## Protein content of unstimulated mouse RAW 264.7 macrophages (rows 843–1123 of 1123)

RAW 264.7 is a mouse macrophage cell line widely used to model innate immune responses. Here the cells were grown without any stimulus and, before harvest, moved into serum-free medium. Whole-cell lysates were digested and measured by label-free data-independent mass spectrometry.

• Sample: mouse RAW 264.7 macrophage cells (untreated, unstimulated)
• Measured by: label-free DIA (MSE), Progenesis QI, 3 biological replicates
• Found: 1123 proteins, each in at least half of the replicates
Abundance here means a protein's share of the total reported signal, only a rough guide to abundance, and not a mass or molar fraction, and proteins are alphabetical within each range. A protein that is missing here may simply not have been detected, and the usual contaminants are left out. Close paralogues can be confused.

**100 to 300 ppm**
• Acaa1b, 3-ketoacyl-CoA thiolase B, peroxisomal
• Ak2, Adenylate kinase 2, mitochondrial
• Arcn1, Coatomer subunit delta
• Arl8b, ADP-ribosylation factor-like protein 8B
• Asah1, Acid ceramidase
• Atp6v1c1, V-type proton ATPase subunit C 1
• Btf3l4, Transcription factor BTF3 homolog 4
• Ccl3, C-C motif chemokine 3
• Cmpk2/Ccr8, UMP-CMP kinase 2, mitochondrial
• Cnnm4, Metal transporter CNNM4
• Cops7b, COP9 signalosome complex subunit 7b
• Cpne2, Copine-2
• Crmp1, Dihydropyrimidinase-related protein 1
• Ctr9, RNA polymerase-associated protein CTR9 homolog
• Cul7, Cullin-7
• Cybb, NADPH oxidase 2
• Daam1, Disheveled-associated activator of morphogenesis 1
• Dctn2, Dynactin subunit 2
• Ddt, D-dopachrome decarboxylase
• Dhx29, ATP-dependent RNA helicase DHX29
• Dnm1, Dynamin-1
• Dzip3, E3 ubiquitin-protein ligase DZIP3
• Eci1, Enoyl-CoA delta isomerase 1, mitochondrial
• Eif3c, Eukaryotic translation initiation factor 3 subunit C
• Eif3l, Eukaryotic translation initiation factor 3 subunit L
• Eif5b, Eukaryotic translation initiation factor 5B
• Fam227b, Protein FAM227B
• Gucy2e, Retinal guanylyl cyclase 1
• H1-2, Histone H1.2
• Hars1, Histidine--tRNA ligase, cytoplasmic
• Hdhd2, Haloacid dehalogenase-like hydrolase domain-containing protein 2
• Hk1/Zfp41, Hexokinase-1
• Hspa1b/Hspa1a, Heat shock 70 kDa protein 1B
• Hspa1l, Heat shock 70 kDa protein 1-like
• Ifi44l, Interferon-induced protein 44-like
• Ints10, Integrator complex subunit 10
• Ipo7, Importin-7
• Izumo2, Izumo sperm-egg fusion protein 2
• Jak3, Tyrosine-protein kinase JAK3
• Krit1, Krev interaction trapped protein 1
• Krt8, Keratin, type II cytoskeletal 8
• Lck, Proto-oncogene tyrosine-protein kinase LCK
• Lgmn, Legumain
• Me2, NAD-dependent malic enzyme, mitochondrial
• Mecom, Histone-lysine N-methyltransferase MECOM
• Mrpl12, Large ribosomal subunit protein bL12m
• Msh4, MutS protein homolog 4
• Pdcd6ip, Programmed cell death 6-interacting protein
• Phldb2, Pleckstrin homology-like domain family B member 2
• Pls3, Plastin-3
• Prkcsh, Glucosidase 2 subunit beta
• Prl2b1, Prolactin-2B1
• Ptgs1, Prostaglandin G/H synthase 1
• Ptms, Parathymosin
• Pus7, Pseudouridylate synthase 7 homolog
• Rab8a/Rab3c/Rab30/…, Ras-related protein Rab-8A
• Ranbp1, Ran-specific GTPase-activating protein
• Ribc2, RIB43A-like with coiled-coils protein 2
• Rilp, Rab-interacting lysosomal protein
• Rpe, Ribulose-phosphate 3-epimerase
• Sae1, SUMO-activating enzyme subunit 1
• Sdcbp, Syntenin-1
• Sdf2l1, Stromal cell-derived factor 2-like protein 1
• Sh3bgrl3, SH3 domain-binding glutamic acid-rich-like protein 3
• Skp1, S-phase kinase-associated protein 1
• Snx2, Sorting nexin-2
• Srsf1, Serine/arginine-rich splicing factor 1
• Stag2, Cohesin subunit SA-2
• Stap1, Signal-transducing adaptor protein 1
• Sugp2, SURP and G-patch domain-containing protein 2
• Tmpo, Lamina-associated polypeptide 2, isoforms alpha/zeta
• Ube4b, Ubiquitin conjugation factor E4 B
• Vwa8, von Willebrand factor A domain-containing protein 8

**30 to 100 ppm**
• Abcc12, ATP-binding cassette sub-family C member 12
• Abracl, Costars family protein ABRACL
• Acsm1, Acyl-coenzyme A synthetase ACSM1, mitochondrial
• Adsl, Adenylosuccinate lyase
• Aif1l, Allograft inflammatory factor 1-like
• Aimp1, Aminoacyl tRNA synthase complex-interacting multifunctional protein 1
• Aimp2, Aminoacyl tRNA synthase complex-interacting multifunctional protein 2
• Aldh1a1, Aldehyde dehydrogenase 1A1
• Aldh1a3, Retinaldehyde dehydrogenase 3
• Ankfn1, Ankyrin-repeat and fibronectin type III domain-containing 1
• Ap2b1, AP-2 complex subunit beta
• Aplp1, Amyloid beta precursor like protein 1
• Atp4a, Potassium-transporting ATPase alpha chain 1
• Atp5f1c, ATP synthase F(1) complex subunit gamma, mitochondrial
• Atp5pb, ATP synthase peripheral stalk subunit b, mitochondrial
• Baz1b, Tyrosine-protein kinase BAZ1B
• Blvrb, Flavin reductase (NADPH)
• Cage1/Pdcl3, Cancer-associated gene 1 protein homolog
• Cand1, Cullin-associated NEDD8-dissociated protein 1
• Casp8, Caspase-8
• Cat, Catalase
• Ccdc88a/Zgrf1/Smc1b, Girdin
• Ccni, Cyclin-I
• Cdc42bpb, Serine/threonine-protein kinase MRCK beta
• Cdca8, Borealin
• Cfb, Complement factor B
• Cfl2, Cofilin-2
• Chd1, Chromodomain-helicase-DNA-binding protein 1
• Chn1, N-chimaerin
• Copg2, Coatomer subunit gamma-2
• Coq8a, Atypical kinase COQ8A, mitochondrial
• Cox5a, Cytochrome c oxidase subunit 5A, mitochondrial
• Csrp1, Cysteine and glycine-rich protein 1
• Ctsk, Cathepsin K
• Cyp4f3, Cytochrome P450 4F3
• D1Pas1, Putative ATP-dependent RNA helicase Pl10
• Dbnl, Drebrin-like protein
• Ddb2, DNA damage-binding protein 2
• Des, Desmin
• Dnaja2, DnaJ homolog subfamily A member 2
• Dock11/Mtmr3, Dedicator of cytokinesis protein 11
• Eif3m, Eukaryotic translation initiation factor 3 subunit M
• Eif4a3, Eukaryotic initiation factor 4A-III
• Eif5, Eukaryotic translation initiation factor 5
• Eml5, Echinoderm microtubule-associated protein-like 5
• Epha3, Ephrin type-A receptor 3
• Epha6, Ephrin type-A receptor 6
• Exph5, Exophilin-5
• Ezr, Ezrin
• Fam135a, Protein FAM135A
• Fancc, Fanconi anemia group C protein homolog
• Fhl3, Four and a half LIM domains protein 3
• G3bp1, Ras GTPase-activating protein-binding protein 1
• Gapdhs, Glyceraldehyde-3-phosphate dehydrogenase, testis-specific
• Gars1, Glycine--tRNA ligase
• Gatm, Glycine amidinotransferase, mitochondrial
• Gbp1, Guanylate-binding protein 1
• Gbp3, Guanylate-binding protein 3
• Gdi1, Rab GDP dissociation inhibitor alpha
• Get3, ATPase GET3
• Gmfb, Glia maturation factor beta
• Gnal, Guanine nucleotide-binding protein G(olf) subunit alpha
• Grk2, Beta-adrenergic receptor kinase 1
• Gspt1, Eukaryotic peptide chain release factor GTP-binding subunit ERF3A
• Gsr, Glutathione reductase, mitochondrial
• Hgd, Homogentisate 1,2-dioxygenase
• Hmox1, Heme oxygenase 1
• Hsd17b12, Very-long-chain 3-oxoacyl-CoA reductase
• Hsd17b3, 17-beta-hydroxysteroid dehydrogenase type 3
• Ifi202, Interferon-activable protein 202
• Ifih1, Interferon-induced helicase C domain-containing protein 1
• Ifit3, Interferon-induced protein with tetratricopeptide repeats 3
• Il1a, Interleukin-1 alpha
• Il7r, Interleukin-7 receptor subunit alpha
• Ina, Alpha-internexin
• Irgm1, Immunity-related GTPase family M protein 1
• Itprid1, Protein ITPRID1
• Klc1, Kinesin light chain 1
• Kpna2, Importin subunit alpha-1
• Krt7, Keratin, type II cytoskeletal 7
• Lipa, Lysosomal acid lipase/cholesteryl ester hydrolase
• Lman2, Vesicular integral-membrane protein VIP36
• Lrguk, Leucine-rich repeat and guanylate kinase domain-containing protein
• Lrpprc, Leucine-rich PPR motif-containing protein, mitochondrial
• Map2/Foxa1, Microtubule-associated protein 2
• Map4k4, Mitogen-activated protein kinase kinase kinase kinase 4
• Mapk14, Mitogen-activated protein kinase 14
• Mat2a, S-adenosylmethionine synthase isoform type-2
• Mcm2, DNA replication licensing factor MCM2
• Mical2, [F-actin]-monooxygenase MICAL2
• Mogs, Mannosyl-oligosaccharide glucosidase
• Mtdh, Protein LYRIC
• Mtif2/Gorab, Translation initiation factor IF-2, mitochondrial
• Mtmr2, Phosphatidylinositol-3,5-bisphosphate 3-phosphatase MTMR2
• Mto1, 5-taurinomethyluridine-[tRNA] synthase subunit MTO1, mitochondrial
• Mtss1, Protein MTSS 1
• Myh11/Rab13, Myosin-11
• Nadsyn1, Glutamine-dependent NAD(+) synthetase
• Ncf4, Neutrophil cytosol factor 4
• Nsfl1c, NSFL1 cofactor p47
• Nup155, Nuclear pore complex protein Nup155
• Nwd1, NACHT domain- and WD repeat-containing protein 1
• Ogdh, 2-oxoglutarate dehydrogenase complex component E1
• Ola1, Obg-like ATPase 1
• Padi2, Protein-arginine deiminase type-2
• Pak1, Serine/threonine-protein kinase PAK 1
• Pak2/Pak3, Serine/threonine-protein kinase PAK 2
• Pcnx3, Pecanex-like protein 3
• Pdgfra/Cmip, Platelet-derived growth factor receptor alpha
• Pdgfrb, Platelet-derived growth factor receptor beta
• Pfkm, ATP-dependent 6-phosphofructokinase, muscle type
• Phf19, PHD finger protein 19
• Pitpna, Phosphatidylinositol transfer protein alpha isoform
• Piwil4, Piwi-like protein 4
• Pklr, Pyruvate kinase PKLR
• Pld4, 5'-3' exonuclease PLD4
• Pole2, DNA polymerase epsilon subunit 2
• Polr1b, DNA-directed RNA polymerase I subunit RPA2
• Ppp2r2d, Serine/threonine-protein phosphatase 2A 55 kDa regulatory subunit B delta isoform
• Psmb6, Proteasome subunit beta type-6
• Psmb8, Proteasome subunit beta type-8
• Psmd3, 26S proteasome non-ATPase regulatory subunit 3
• Psmd6, 26S proteasome non-ATPase regulatory subunit 6
• Psmd7, 26S proteasome non-ATPase regulatory subunit 7
• Pxk, PX domain-containing protein kinase-like protein
• Qars1, Glutamine--tRNA ligase
• Rad17, Cell cycle checkpoint protein RAD17
• Rhog, Rho-related GTP-binding protein RhoG
• Rims1, Regulating synaptic membrane exocytosis protein 1
• Rsl1d1, Ribosomal L1 domain-containing protein 1
• Samhd1, Deoxynucleoside triphosphate triphosphohydrolase SAMHD1
• Sart3, Spliceosome associated factor 3, U4/U6 recycling protein
• Satb2, DNA-binding protein SATB2
• Sbf2, Myotubularin-related protein 13
• Sec22b, Vesicle-trafficking protein SEC22b
• Sec23b, Protein transport protein Sec23B
• Sgpl1, Sphingosine-1-phosphate lyase 1
• Slc25a11, Mitochondrial 2-oxoglutarate/malate carrier protein
• Slc25a12, Electrogenic aspartate/glutamate antiporter SLC25A12, mitochondrial
• Snrpa1, U2 small nuclear ribonucleoprotein A'
• Snrpf, Small nuclear ribonucleoprotein F
• Snx3, Sorting nexin-3
• Snx5, Sorting nexin-5
• Src, Proto-oncogene tyrosine-protein kinase Src
• Srrm4, Serine/arginine repetitive matrix protein 4
• Strap, Serine-threonine kinase receptor-associated protein
• Taf1, Transcription initiation factor TFIID subunit 1
• Tmc5, Transmembrane channel-like protein 5
• Tmed9, Transmembrane emp24 domain-containing protein 9
• Tmem215, Transmembrane protein 215
• Txn, Thioredoxin
• Ube2k, Ubiquitin-conjugating enzyme E2 K
• Ubn1, Ubinuclein-1
• UPF0415, UPF0415 protein C7orf25 homolog
• Uqcrc2, Cytochrome b-c1 complex subunit 2, mitochondrial
• Uvssa, UV-stimulated scaffold protein A
• Vps11, Vacuolar protein sorting-associated protein 11 homolog
• Vps35, Vacuolar protein sorting-associated protein 35
• Ythdc2, 3'-5' RNA helicase YTHDC2
• Zbtb11, Zinc finger and BTB domain-containing protein 11

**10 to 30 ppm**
• Abcc4, ATP-binding cassette sub-family C member 4
• Accsl, Probable inactive 1-aminocyclopropane-1-carboxylate synthase-like protein 2
• Arhgap23, Rho GTPase-activating protein 23
• Arhgef18, Rho guanine nucleotide exchange factor 18
• Atp11a, Phospholipid-transporting ATPase IH
• Ccl9, C-C motif chemokine 9
• Cd180, CD180 antigen
• Csf3, Granulocyte colony-stimulating factor
• Ctsl, Procathepsin L
• Cyfip1, Cytoplasmic FMR1-interacting protein 1
• Dazap1, DAZ-associated protein 1
• Dnm3, Dynamin-3
• Efhd1, EF-hand domain-containing protein D1
• Elavl2, ELAV-like protein 2
• Eloc, Elongin-C
• Fam177a1, Protein FAM177A1
• Fmnl3, Formin-like protein 3
• Fxyd2, Sodium/potassium-transporting ATPase subunit gamma
• Gimap9, GTPase IMAP family member 9
• Hars2, Histidine--tRNA ligase, mitochondrial
• Hnrnpul1, Heterogeneous nuclear ribonucleoprotein U-like protein 1
• Hsd3b6, 3 beta-hydroxysteroid dehydrogenase/Delta 5-->4-isomerase type 6
• Hyi, Putative hydroxypyruvate isomerase
• Idi1, Isopentenyl-diphosphate Delta-isomerase 1
• Ipo5, Importin-5
• Isg20, Interferon-stimulated gene 20 kDa protein
• Lig4, DNA ligase 4
• Myl1, Myosin light chain 1/3, skeletal muscle isoform
• Nin, Ninein
• Ntrk1, High affinity nerve growth factor receptor
• Plek, Pleckstrin
• Ppfibp1, Liprin-beta-1
• Pramel7, Preferentially expressed antigen in melanoma-like protein 7
• Rab3gap2, Rab3 GTPase-activating protein non-catalytic subunit
• Rasa3, Ras GTPase-activating protein 3
• Slc39a8, Metal cation symporter ZIP8
• Spp1, Osteopontin
• Sptb, Spectrin beta chain, erythrocytic
• Srsf4, Serine/arginine-rich splicing factor 4
• Sytl2, Synaptotagmin-like protein 2
• U2af2, Splicing factor U2AF 65 kDa subunit

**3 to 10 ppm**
• Dynll2, Dynein light chain 2, cytoplasmic
• Hnrnpdl, Heterogeneous nuclear ribonucleoprotein D-like
• Txndc9, Thioredoxin domain-containing protein 9
• Ubqln3, Ubiquilin-3
• Znf277, Zinc finger protein 277

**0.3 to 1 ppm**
• Srgn, Serglycin

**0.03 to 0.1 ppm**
• Marcks, Myristoylated alanine-rich C-kinase substrate